## PF3D7_1110700 (Actin-like protein, putative), Plasmodium falciparum

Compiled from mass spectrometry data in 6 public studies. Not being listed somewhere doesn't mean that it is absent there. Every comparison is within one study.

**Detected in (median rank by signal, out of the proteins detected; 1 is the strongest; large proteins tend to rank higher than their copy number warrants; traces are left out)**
- stage V gametocytes; rank 580 of 2300 (1 study)
- gametocytes; rank 600 of 2400 (1 study)
- cultured cells; rank 1200 of 3800 (2 studies, 740 to 1700)
- asexual blood stage (Plasmodium falciparum with Homo sapiens); rank 1900 of 5900 (1 study)
- cultured cells (Plasmodium falciparum with Homo sapiens); rank 1400 of 2600 (1 study)